== Tryptophan--tRNA ligase (trpS) in Bacillus subtilis ==

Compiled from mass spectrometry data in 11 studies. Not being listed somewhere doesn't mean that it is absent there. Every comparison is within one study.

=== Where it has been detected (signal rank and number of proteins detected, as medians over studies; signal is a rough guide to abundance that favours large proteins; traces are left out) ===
pellicle biofilm; rank 420 of 2500 (1 study)
cultured cells; rank 410 of 1700 (7 studies, 270 to 560)
spores; rank 660 of 1500 (2 studies, 560 to 770)
spores and germinating cells; rank 800 of 1500 (1 study)

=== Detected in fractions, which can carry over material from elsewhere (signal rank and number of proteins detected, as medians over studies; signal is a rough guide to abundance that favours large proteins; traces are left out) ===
cultured cells, soluble fraction; rank 240 of 1700 (1 study)

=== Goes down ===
Bacillus subtilis PY79 cells with stop codons in rsbRA and rsbS and deletion of other stressosome components | 3% ethanol (60 min) vs untreated, in rsbRA/rsbS stop-codon strain | 1.5× (n=3)
Bacillus subtilis 168 cells grown in LB | ymcA deletion vs wild type, late exponential phase | 1.7× (n=4)
spores of Bacillus subtilis strain PS533 | moderate high-pressure superdormant spores vs initial dormant spores | 1.6× (n=4)